Rattus norvegicus Gpatch8 – G patch domain containing 8

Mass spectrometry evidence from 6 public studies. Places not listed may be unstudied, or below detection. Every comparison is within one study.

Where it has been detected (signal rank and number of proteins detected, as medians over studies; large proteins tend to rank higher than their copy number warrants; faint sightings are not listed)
NR8383 cells | rank 2600 of 6000 (1 study)
R28 cells | rank 2200 of 4200 (1 study)
heart primordium | rank 4000 of 7200 (1 study)
INS-1E cells | rank 5200 of 10000 (1 study)
neurointermediate lobe of pituitary | rank 4700 of 7800 (1 study)
bone marrow mesenchymal stromal cells | rank 4600 of 7300 (1 study)
primitive heart tube | rank 4800 of 7100 (1 study)

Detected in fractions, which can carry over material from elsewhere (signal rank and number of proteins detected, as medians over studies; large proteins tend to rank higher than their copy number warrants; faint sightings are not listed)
INS-1E cells, nucleus | rank 1100 of 9300 (1 study)

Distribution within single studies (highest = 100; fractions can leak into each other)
fractions of INS-1E cells: nucleus 100, whole 6, membranes 3

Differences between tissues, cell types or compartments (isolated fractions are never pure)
Rattus norvegicus INS-1E cells | membrane fraction vs total lysate | 2.7-fold lower (n=3)
Rattus norvegicus INS-1E cells | nucleus vs total lysate | 15-fold higher (n=3)